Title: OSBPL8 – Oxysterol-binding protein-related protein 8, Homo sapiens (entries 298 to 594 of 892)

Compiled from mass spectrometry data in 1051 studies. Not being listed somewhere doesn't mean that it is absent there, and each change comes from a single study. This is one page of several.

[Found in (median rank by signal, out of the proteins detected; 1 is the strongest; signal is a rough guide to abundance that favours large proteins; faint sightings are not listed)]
  low-grade serous ovarian carcinoma cell lines: #1900 of 5500 (1 study)
  PC-3 cells: #1900 of 5200 (9 studies, middle half 1600 to 2200)
  Ishikawa cells: #1900 of 5400 (2 studies, 1700 to 2200)
  cancer-associated fibroblasts: #2200 of 6700 (2 studies, 1800 to 2500)
  skin tumor: #2100 of 6500 (1 study)
  THP-1 cells: #1900 of 5100 (15 studies, middle half 1600 to 2200)
  KGN cells: #1700 of 4100 (3 studies, 1600 to 2100)
  synovial fibroblasts: #2000 of 6000 (1 study)
  bone marrow mesenchymal stem cells: #2000 of 5500 (2 studies, 1400 to 2500)
  medulloblastoma: #2300 of 7700 (2 studies, 2200 to 2500)
  SW1463 cells: #2500 of 8600 (1 study)
  glioblastoma tumor: #1500 of 3100 (1 study)
  451Lu cells: #1700 of 4000 (1 study)
  HSC-6 cells: #1500 of 3200 (1 study)
  HT-1080 cells: #1900 of 5000 (5 studies, 1500 to 2700)
  MCF7 and T47D cells: #2300 of 7400 (1 study)
  MEG-01 cells: #2300 of 7300 (2 studies, 1500 to 3100)
  cholangiocytes: #2300 of 7500 (1 study)
  cancer cell lines: #2200 of 6900 (2 studies, 2000 to 2500)
  AsPC-1 cells: #2000 of 5300 (2 studies, 1600 to 2300)
  monocytes: #1500 of 2900 (4 studies, 1400 to 1900)
  kidney: #1800 of 4200 (4 studies, 1300 to 2400)
  lung endothelial cells: #2500 of 8500 (1 study)
  LS1034 cells: #2400 of 7900 (1 study)
  AC16 cells (Homo sapiens with Severe acute respiratory syndrome coronavirus 2): #1800 of 4400 (1 study)
  RPE1 cells: #2000 of 5100 (2 studies, 1500 to 2400)
  pancreatic tumor: #2500 of 8200 (2 studies, 1400 to 3500)
  RPMI-8226 cells: #2200 of 6200 (2 studies, 1700 to 2600)
  lung microvascular endothelial cells: #1900 of 4600 (1 study)
  germinal vesicle oocytes: #2100 of 6000 (1 study)
  HSB-2 cells: #1600 of 3300 (1 study)
  mature monocyte-derived dendritic cells (Homo sapiens with human herpesvirus 1): #1700 of 3800 (1 study)
  mature monocyte-derived dendritic cells: #1700 of 3800 (1 study)
  Hs 578T cells: #2100 of 5600 (2 studies, 840 to 3300)
  monocyte-derived mature dendritic cells: #1700 of 3900 (1 study)
  SaOS-2 cells: #2000 of 5400 (2 studies, 1800 to 2200)
  pancreatic neuroendocrine neoplasm: #2300 of 7000 (1 study)
  blood outgrowth endothelial cells: #2500 of 8300 (1 study)
  placenta barrier model: #2300 of 7000 (1 study)
  liver endothelial cells: #2600 of 8400 (1 study)
  HFF-1 cells (Homo sapiens with Human betaherpesvirus 5): #2000 of 5100 (1 study)
  cardiac endothelial cells: #2600 of 8400 (1 study)
  H1299 cells: #2400 of 7300 (3 studies, 1600 to 3100)
  SCaBER cells: #2100 of 5400 (1 study)
  lentoid bodies: #2600 of 8700 (1 study)
  dermal microvascular endothelial cells: #2300 of 6700 (2 studies, 2000 to 2600)
  SK-OV-3 cells: #2000 of 4800 (3 studies, 1700 to 2700)
  OCI-AML5 cells: #2200 of 5900 (1 study)
  MCF-7 cells: #2000 of 5200 (26 studies, middle half 1300 to 2500)
  CHP-212 cells: #1200 of 1900 (1 study)
  THP-1 cells (Homo sapiens with Semliki Forest virus): #2000 of 4900 (1 study)
  SUP-T1 cells: #1600 of 3100 (1 study)
  H1688 cells: #1300 of 2200 (1 study)
  gastric cancer cell lines: #2400 of 7500 (1 study)
  LS174T cells: #2200 of 6000 (1 study)
  tonsil: #2000 of 5000 (1 study)
  CD8+ T cell clones: #1500 of 2800 (1 study)
  OCI-AML3 cells: #1900 of 4300 (3 studies, 1800 to 2500)
  K562 cells: #2200 of 6200 (20 studies, middle half 2000 to 2700)
  esophagus: #1900 of 4600 (4 studies, 760 to 2500)
  bone marrow mesenchymal stromal cells: #2000 of 4800 (2 studies, 1600 to 2400)
  SW1990 cells: #2400 of 7000 (1 study)
  platelets: #1700 of 3500 (4 studies, 1300 to 1900)
  sputum: #1500 of 2600 (1 study)
  leukemic stem/progenitor cells: #2500 of 7800 (1 study)
  Caco-2 cells: #2200 of 5900 (2 studies, 1800 to 2600)
  cortical neurons: #1300 of 2200 (1 study)
  A375 cells: #2200 of 5900 (12 studies, middle half 1900 to 2800)
  sonicate fluid: #1500 of 2700 (1 study)
  iPSC-derived cardiomyocytes: #2300 of 6200 (5 studies, 1800 to 3100)
  temporal cortex: #2000 of 4800 (2 studies, 1600 to 2400)
  pleura: #2200 of 5500 (1 study)
  3D bone model: #1700 of 3300 (1 study)
  SKM-1 cells: #2300 of 6000 (1 study)
  kidney endothelial cells: #2700 of 8500 (1 study)
  A549-hACE2 cells (Homo sapiens with Severe acute respiratory syndrome coronavirus 2): #2400 of 6700 (1 study)
  H4 cells: #2100 of 5100 (1 study)
  BT-20 cells: #2600 of 8100 (1 study)
  granulosa cells: #1900 of 4000 (2 studies, 1800 to 1900)
  iPSC-derived cardioids: #2000 of 4600 (1 study)
  iPSC-derived myoblasts: #2200 of 5700 (1 study)
  skin organoid epidermis: #2500 of 7100 (1 study)
  IMR-32 cells: #1700 of 3200 (1 study)
  spleen: #1700 of 3200 (1 study)
  HFF-1 cells: #2000 of 4700 (4 studies, 1600 to 3200)
  liver spheroids: #2300 of 5900 (1 study)
  BE(2)-C cells: #2200 of 5400 (2 studies, 2000 to 2400)
  HaCaT cells (Homo sapiens with Human alphaherpesvirus 1): #2200 of 5800 (1 study)
  tumor pericytes: #2200 of 5600 (1 study)
  Mono-Mac-6 cells: #2300 of 6000 (1 study)
  brain endothelial cells: #2700 of 8500 (1 study)
  JHOC-5 cells: #2500 of 6900 (2 studies, 1600 to 3400)
  PEER cells: #1700 of 3400 (1 study)
  MDA-MB-468 cells: #2300 of 6200 (4 studies, 1600 to 3700)
  macrophages: #1900 of 3900 (1 study)
  AC16 cells: #2400 of 6500 (2 studies, 2200 to 2600)
  skin: #2100 of 4700 (5 studies, 2000 to 3200)
  HUVEC: #2400 of 6300 (6 studies, 850 to 3500)
  U-87 MG cells: #2700 of 7900 (2 studies)
  LUHMES cells: #2100 of 4700 (2 studies, 1800 to 2400)
  aortic endothelial cells: #2800 of 8600 (1 study)
  SKOV3-IP1 cells: #2400 of 6300 (1 study)
  tumor: #2400 of 6200 (1 study)
  SUM159PT cells: #2300 of 5600 (5 studies, 1200 to 3500)
  meibomian gland carcinoma cells: #1900 of 3800 (1 study)
  A549-hACE2 cells: #2500 of 6700 (1 study)
  HaCaT cells: #2600 of 7100 (4 studies, 2200 to 3700)
  prostate cancer organoids: #2600 of 7100 (1 study)
  MM6 cells: #2400 of 5900 (1 study)
  induced regulatory T cells: #1800 of 3500 (1 study)
  LX-2 cells: #2600 of 7300 (2 studies, 2100 to 3200)
  HEK293 Flp-In cells: #2900 of 8400 (1 study)
  endothelial colony forming cells: #2800 of 8300 (1 study)
  enteroids: #2500 of 6300 (1 study)
  SeAx cells: #1800 of 3500 (1 study)
  frontal lobe: #1700 of 3000 (1 study)
  podocytes: #1700 of 2900 (1 study)
  iPSC-derived astrocytes (Homo sapiens with JC polyomavirus): #2700 of 7600 (1 study)
  colorectal tumor: #2500 of 6100 (3 studies, 2300 to 3700)
  neuroepithelial stem cells: #1800 of 3200 (1 study)
  SK-N-SH cells (Homo sapiens with Severe acute respiratory syndrome coronavirus 2): #2100 of 4600 (1 study)
  cerebral cortex: #2300 of 5500 (4 studies, 1700 to 2700)
  A-498 cells: #2700 of 7400 (1 study)
  Patu-T cells: #1700 of 2800 (1 study)
  colorectal cancer organoids: #2500 of 6300 (2 studies, 2000 to 3000)
  RERF-LC-KJ cells: #1800 of 3300 (1 study)
  epidermal keratinocytes: #1900 of 3400 (2 studies, 1400 to 2300)
  Panc-1 cells: #2600 of 6600 (5 studies, 1000 to 3400)
  HepG2 cells: #2700 of 7000 (16 studies, middle half 2200 to 3300)
  trophectoderm-like cells: #3000 of 8600 (1 study)
  DKFZ-BT40 cells: #2400 of 5600 (1 study)
  cytotrophoblast progenitor cells: #1700 of 2900 (1 study)
  OV81.2 cells: #2700 of 7200 (1 study)
  Expi293F cells: #1900 of 3400 (1 study)
  DLD-1 cells: #2400 of 5600 (6 studies, 1800 to 3700)
  patient-derived glioblastoma cells: #2100 of 4100 (1 study)
  HK-2 cells: #2200 of 4600 (2 studies)
  umbilical vein endothelial cells: #2300 of 5200 (3 studies, 1900 to 2900)
  activated CD4+ T cells: #1900 of 3400 (1 study)
  BT-474 cells: #2500 of 6100 (3 studies, 880 to 2800)
  SD-1 cells: #2500 of 5700 (1 study)
  keratinocytes: #2100 of 4200 (5 studies, 1800 to 2900)
  HCT-15 cells: #2400 of 5400 (1 study)
  HPNE cells: #2300 of 4900 (1 study)
  iPS cells: #2000 of 3800 (4 studies, 2000 to 3300)
  MCF7-TR cells: #1800 of 3100 (1 study)
  liver sinusoidal endothelial cells: #2700 of 6800 (1 study)
  tumor-associated macrophages: #2200 of 4700 (2 studies, 1500 to 3000)
  SK-HEP-1 cells: #2000 of 3600 (1 study)
  breast tumor: #2300 of 5000 (2 studies, 1900 to 2800)
  WI-38 cells: #1700 of 2500 (1 study)
  brain: #2400 of 5100 (3 studies, 1900 to 2500)
  A549 cells: #2700 of 6500 (24 studies, middle half 2000 to 3000)
  aortic smooth muscle cells: #2400 of 5300 (1 study)
  myoblasts (Homo sapiens with Zika virus): #1900 of 3300 (1 study)
  LM3 cells: #2400 of 5300 (1 study)
  dorsolateral prefrontal cortex: #1800 of 2800 (1 study)
  breast: #2700 of 6600 (2 studies, 2500 to 2900)
  HEK293T cells: #2600 of 6000 (32 studies, middle half 1900 to 2900)
  BeWo b30 cells: #2100 of 4000 (1 study)
  colon: #2300 of 4800 (3 studies, 1700 to 3300)
  BxPC-3 cells: #1900 of 3400 (2 studies)
  carotid atherosclerotic plaque: #2200 of 4400 (1 study)
  NBL-S cells: #2100 of 3900 (1 study)
  T24 cells: #2700 of 6400 (2 studies, 1600 to 3800)
  CHLA-266 cells: #1800 of 2700 (1 study)
  cortical plate: #1700 of 2600 (1 study)
  intestinal epithelial cell monolayers: #2500 of 5500 (1 study)
  trophectoderm stem cells: #1900 of 3000 (1 study)
  adrenal medulla: #1700 of 2400 (1 study)
  myoblasts: #2000 of 3400 (1 study)
  chronic lymphocytic leukemia cells: #2100 of 3800 (3 studies, 1800 to 2600)
  intestinal organoid monolayers (Homo sapiens with microbial community): #2700 of 6300 (1 study)
  oral squamous cell carcinoma: #2300 of 4600 (1 study)
  Huh1 cells: #2600 of 5900 (2 studies, 1900 to 3400)
  ERα-CALUX cells: #2300 of 4700 (1 study)
  bone marrow plasma cells: #1800 of 2800 (1 study)
  temporal lobe: #2100 of 3800 (1 study)
  lymphoma cell lines: #3300 of 9100 (1 study)
  SCC13 cells: #2300 of 4400 (1 study)
  mobilized peripheral blood CD34+ cells: #3100 of 8300 (1 study)
  HFF-1 cells (Homo sapiens with Monkeypox virus): #1900 of 3000 (1 study)
  pericytes: #2800 of 6500 (1 study)
  BJ-5ta cells: #2800 of 6400 (1 study)
  HMy2.C1R cells: #3000 of 7700 (1 study)
  blood: #2000 of 3400 (1 study)
  kidney tubules: #2400 of 5000 (1 study)
  MV4-11 cells: #2800 of 6300 (6 studies, 2000 to 3200)
  substantia nigra: #2500 of 5000 (2 studies, 2300 to 2600)
  iPSC-derived midbrain progenitor cells: #2800 of 6700 (1 study)
  QBI-293 cells: #2900 of 7000 (1 study)
  A549 cells (Homo sapiens with Influenza A virus): #2900 of 7100 (4 studies, 1400 to 3400)
  SK-MEL-147 cells: #3100 of 8000 (1 study)
  hippocampus: #2300 of 4100 (2 studies, 2000 to 2500)
  bone marrow stromal stem cells: #2100 of 3700 (1 study)
  A549 cells (Homo sapiens with Influenza B virus): #2600 of 5300 (1 study)
  HEK293A cells: #2300 of 4400 (1 study)
  N/TERT keratinocytes: #2400 of 4700 (1 study)
  SK-MEL-28 cells: #3700 of 11000 (1 study)
  U251 cells: #2900 of 6600 (2 studies, 2800 to 2900)
  mammary xenograft tumor (Homo sapiens with Mus musculus): #3200 of 8100 (1 study)
  H460 cells: #2900 of 6500 (1 study)
  frontal cortex: #2200 of 3700 (3 studies, 1600 to 4300)
  MM.1S cells: #2700 of 5900 (7 studies, 590 to 4700)
  myotubes: #2200 of 3700 (2 studies, 1600 to 2700)
  parietal cortex: #2200 of 3700 (1 study)
  MFM223 and MDA-MB-231 cells: #3000 of 6900 (1 study)
  coronary artery endothelial cells: #2500 of 4800 (1 study)
  MelJuSo cells: #2600 of 5000 (2 studies, 2300 to 2800)
  BT40 cells: #2500 of 4600 (1 study)
  MD55A3 cells: #3200 of 7700 (1 study)
  A431 cells: #3200 of 8000 (2 studies, 2500 to 4000)
  HBEC3-KT cells: #2500 of 4600 (1 study)
  OE33 cells: #2700 of 5500 (1 study)
  ChiPS4 cells: #2300 of 3900 (1 study)
  NT2-D1 cells: #2500 of 4800 (1 study)
  UM-UC-3 cells: #2600 of 5200 (1 study)
  U2OS cells: #3000 of 6600 (13 studies, middle half 1900 to 3200)
  CuFi-5 cells: #2200 of 3700 (1 study)
  pericytes (Homo sapiens with Severe acute respiratory syndrome coronavirus 2): #3000 of 6500 (1 study)
  pluripotent stem cells: #2800 of 5600 (1 study)
  dermal lymphatic endothelial cells: #2500 of 4600 (1 study)
  SNU-387 cells: #2900 of 6300 (2 studies, 2400 to 3500)
  colon organoids: #3200 of 7500 (1 study)
  melanoma: #3200 of 7400 (2 studies, 2900 to 3500)
  Merkel cell carcinoma xenograft tumor (Homo sapiens with Mus musculus): #3800 of 11000 (1 study)
  1321N1 cells: #3900 of 11000 (1 study)
  2-cell embryo: #2900 of 6100 (1 study)
  DU145 cells: #2900 of 6200 (2 studies, 2500 to 3300)
  pericytes (Homo sapiens with Human immunodeficiency virus 1 with Severe acute respiratory syndrome coronavirus 2): #3000 of 6500 (1 study)
  Caco-2 cells (Homo sapiens with Severe acute respiratory syndrome coronavirus 2): #2700 of 5200 (3 studies, 1900 to 2800)
  adrenal gland: #3100 of 6900 (2 studies, 2300 to 3900)
  EGI-1 cells: #2900 of 5800 (1 study)
  OPM-2 cells: #3400 of 8100 (1 study)
  motor cortex: #2100 of 3000 (1 study)
  OVCAR-3 cells: #3500 of 8700 (2 studies, 2800 to 4200)
  SCC61 cells: #2200 of 3300 (1 study)
  H441 cells: #3300 of 7600 (3 studies, 1900 to 3600)
  SK-N-SH cells: #2200 of 3300 (1 study)
  SK-N-SH cells (Homo sapiens with Japanese encephalitis virus): #2200 of 3200 (1 study)
  SK-N-SH cells (Homo sapiens with West Nile virus): #2200 of 3200 (1 study)
  luminal progenitor cells: #2900 of 5800 (1 study)
  pancreatic islets: #2800 of 5200 (2 studies, 2300 to 3300)
  cerebellum: #2200 of 3400 (2 studies, 2000 to 2500)
  EA.hy926 cells: #3400 of 7900 (2 studies, 2800 to 4100)
  exocrine pancreas: #2900 of 5800 (2 studies, 2500 to 3400)
  A549 cells (Homo sapiens with Severe acute respiratory syndrome coronavirus 2): #3000 of 6000 (2 studies, 2400 to 3600)
  hESC-derived organoids: #3300 of 7200 (1 study)
  Ramos cells: #2900 of 5500 (4 studies, 2800 to 3300)
  HepAD38 cells: #2600 of 4400 (1 study)
  SK-MEL-239 cells: #2700 of 4700 (1 study)
  endothelial cells: #2600 of 4300 (1 study)
  ovarian tumor: #3400 of 7300 (3 studies, 2700 to 3700)
  NCI-H1975 cells: #2900 of 5500 (2 studies, 2100 to 3700)
  teratoma: #2300 of 3400 (1 study)
  pancreatic duct-like organoids: #2800 of 5200 (2 studies, 2500 to 3100)
  HGEK-16 gingival keratinocytes (Homo sapiens with Aggregatibacter aphrophilus with Aggregatibacter actinomycetemcomitans): #2300 of 3300 (1 study)
  NCI-H292 cells: #3100 of 6000 (1 study)
  OECM-1 cells: #3300 of 6700 (1 study)
  transplanted colon organoids: #2800 of 4700 (1 study)
  heart left ventricle: #3300 of 6800 (2 studies, 2900 to 3700)
  lung: #3100 of 5800 (5 studies, 660 to 3700)
  Huh7 xenograft tumor (Homo sapiens with Mus musculus): #2700 of 4400 (1 study)
  iPSC-derived podocytes: #2400 of 3400 (1 study)
  iPSC-derived cardiomyocyte differentiation culture: #2700 of 4400 (1 study)
  A549-ACE2 cells (Homo sapiens with Severe acute respiratory syndrome coronavirus 2): #3100 of 5700 (3 studies, 3000 to 3100)
  DAOY cells: #3100 of 5900 (2 studies, 2800 to 3500)
  trophoblast stem cells: #2900 of 5200 (2 studies, 1900 to 4000)
  A549-ACE2 cells: #3100 of 5700 (3 studies, 3000 to 3200)
  iPSC-derived midbrain dopaminergic neurons: #3400 of 6800 (2 studies, 3000 to 3700)
  head and neck squamous cell carcinoma tumor: #3900 of 9200 (1 study)
  occipital cortex: #2500 of 3800 (1 study)
  imBMEP-A cells: #2400 of 3500 (1 study)
  pancreatic stellate cells: #2700 of 4200 (1 study)
  A549-ACE2 cells (Homo sapiens with Severe acute respiratory syndrome-related coronavirus): #3100 of 5700 (1 study)
  HEL cells: #3100 of 5500 (1 study)
  AGS cells: #3000 of 5300 (3 studies, 2400 to 3100)
  NLF cells: #2500 of 3600 (1 study)
  MUTZ-3 cells: #2700 of 4200 (1 study)
  occipital artery: #2700 of 4200 (1 study)
  LP-1 cells: #3800 of 8100 (1 study)
  EBC-1 cells: #3500 of 7100 (1 study)
  subcutaneous adipose tissue: #2900 of 4800 (2 studies, 2500 to 3300)
  telencephalic organoids: #3200 of 5900 (1 study)
  HCC1937 cells: #2700 of 4100 (1 study)
  temporal artery: #2700 of 4200 (1 study)
  pancreas: #3400 of 6300 (2 studies, 3100 to 3700)
  right atrium: #3100 of 5300 (1 study)
  brain microvascular endothelial cells: #3100 of 5300 (3 studies, 2800 to 3200)
  left atrium: #3100 of 5300 (1 study)
  induced hepatocytes: #3300 of 5900 (1 study)
  BLM cells: #3800 of 7700 (1 study)
  entorhinal cortex: #3000 of 4800 (1 study)
  Flp-In 293 cells: #3800 of 7700 (1 study)
  NCI-H2030 cells: #3500 of 6500 (2 studies, 3400 to 3700)
  SK-N-BE(2)-C cells: #3000 of 4700 (1 study)
  Capan-2 cells: #3100 of 4900 (1 study)